# Calsyntenin 1 (CLSTN1) in Macaca fascicularis

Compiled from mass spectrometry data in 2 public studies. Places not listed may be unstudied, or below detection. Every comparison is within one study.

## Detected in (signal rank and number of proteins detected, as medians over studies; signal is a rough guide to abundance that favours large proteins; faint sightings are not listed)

  cerebral cortex: rank 3000 of 5300 (1 study)
  spinal cord: rank 3600 of 5200 (1 study)

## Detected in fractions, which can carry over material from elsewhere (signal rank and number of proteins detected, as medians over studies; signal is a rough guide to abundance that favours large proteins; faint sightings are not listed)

  cerebral cortex, synaptosomes: rank 1200 of 7900 (1 study)